# Mycobacteroides abscessus rplU (Large ribosomal subunit protein bL21)

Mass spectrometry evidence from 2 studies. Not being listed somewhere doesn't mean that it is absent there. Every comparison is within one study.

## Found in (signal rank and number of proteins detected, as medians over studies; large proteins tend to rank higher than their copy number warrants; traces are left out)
  cultured cells	rank 58 of 2700 (1 study)

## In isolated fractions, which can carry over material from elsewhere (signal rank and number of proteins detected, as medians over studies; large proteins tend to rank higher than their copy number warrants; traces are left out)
  cultured cells, extracellular vesicles	rank 15 of 89 (1 study)
  16HBE14o- cells, microvesicles (Homo sapiens with Mycobacteroides abscessus)	rank 140 of 4500 (1 study)